**MAP1S Microtubule associated protein 1S in Gallus gallus**

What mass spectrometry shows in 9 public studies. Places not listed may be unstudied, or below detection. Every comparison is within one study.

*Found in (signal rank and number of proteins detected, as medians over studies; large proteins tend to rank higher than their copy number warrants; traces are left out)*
• brain	#250 of 6300 (1 study)
• midbrain	#580 of 5800 (1 study)
• chondrogenic micromass culture	#610 of 5900 (1 study)
• embryonic fibroblasts	#720 of 2300 (1 study)
• DT40 cells	#1300 of 4100 (1 study)
• liver	#1600 of 5300 (1 study)
• bursa of Fabricius (Gallus gallus with Reticuloendotheliosis virus)	#2000 of 5600 (1 study)

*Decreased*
• chondrogenic micromass cultures from chicken embryonic limb bud chondroprogenitor cells | day 15 vs day 1 of chondrogenic culture | 2.8× (n=3)
• chondrogenic micromass cultures from chicken embryonic limb bud chondroprogenitor cells | day 6 vs day 1 of chondrogenic culture | 2.1× (n=3)

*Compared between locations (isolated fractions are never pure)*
• Gallus gallus embryo cells | migrasomes (trypsin) vs cell body | 1.4× lower (n=2)

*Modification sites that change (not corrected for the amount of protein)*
• S1033 phosphorylation (A0A1D5P251): chicken embryos (blastoderm) | 4 h incubation at 37.8 °C vs diapause | 1.4× higher (n=3)
• S1033+S1043 phosphorylation (A0A1D5P251): chicken embryos (blastoderm) | cold storage at 16 °C for 1 day vs fresh | 1.9× higher (n=3)
• S1033+S1043 phosphorylation (A0A1D5P251): chicken embryos (blastoderm) | diapause (cold storage at 16 °C for about a week) vs fresh | 1.7× higher (n=3)
• S1033+S1043 phosphorylation (A0A1D5P251): chicken embryos (blastoderm) | 4 h incubation at 37.8 °C vs diapause | 1.8× lower (n=3)
• T564 phosphorylation (A0A1D5P251): chicken embryos (blastoderm) | cold storage at 16 °C for 1 day vs fresh | 1.5× lower (n=3)
• T564 phosphorylation (A0A1D5P251): chicken embryos (blastoderm) | 4 h incubation at 37.8 °C vs diapause | 1.4× higher (n=3)
• T998 phosphorylation (A0A1D5P251): chicken embryos (blastoderm) | cold storage at 16 °C for 1 day vs fresh | 1.9× lower (n=3)
• T998 phosphorylation (A0A1D5P251): chicken embryos (blastoderm) | diapause (cold storage at 16 °C for about a week) vs fresh | 2.5× lower (n=3)
• T998 phosphorylation (A0A1D5P251): chicken embryos (blastoderm) | 4 h incubation at 37.8 °C vs diapause | 2.9× higher (n=3)